Proteus mirabilis iscA (Iron-binding protein IscA)

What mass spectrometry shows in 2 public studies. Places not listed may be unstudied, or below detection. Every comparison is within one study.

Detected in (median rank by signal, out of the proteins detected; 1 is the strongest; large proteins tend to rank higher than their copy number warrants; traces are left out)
- cultured cells	rank 960 of 1700 (1 study)
- biofilm (Proteus mirabilis with Enterococcus faecalis)	rank 3200 of 5000 (1 study)
- biofilm (Proteus mirabilis with Escherichia coli with Enterococcus faecalis)	rank 3800 of 5700 (1 study)